# Chlorocebus sabaeus SRSF5, Serine and arginine rich splicing factor 5

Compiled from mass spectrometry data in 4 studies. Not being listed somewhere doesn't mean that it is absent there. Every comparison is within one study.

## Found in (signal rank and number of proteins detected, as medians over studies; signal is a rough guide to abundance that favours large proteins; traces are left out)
• COS-7 cells: #1100 of 7900 (1 study)
• Vero E6 cells: #1200 of 5100 (2 studies, 660 to 1700)
• Vero E6 cells (Chlorocebus sabaeus with Severe acute respiratory syndrome coronavirus 2): #1600 of 4400 (3 studies, 810 to 1800)